**Mus musculus Interleukin-36 beta (Il36b)**

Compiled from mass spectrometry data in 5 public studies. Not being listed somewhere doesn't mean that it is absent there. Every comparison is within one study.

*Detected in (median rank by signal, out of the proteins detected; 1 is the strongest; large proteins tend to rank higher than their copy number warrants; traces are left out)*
  saliva — no. 610 of 2700 (1 study)
  paw skin — no. 2100 of 6900 (2 studies, 2000 to 2200)
  stomach — no. 2800 of 7100 (1 study)
  large intestine — no. 3800 of 7300 (1 study)
  gonadal adipose tissue — no. 4200 of 6400 (1 study)

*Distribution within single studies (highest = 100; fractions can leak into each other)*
  paw skin 100

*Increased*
  imiquimod with vehicle gel vs vehicle gel only [back skin of adult mice]: 4.3× (n=6)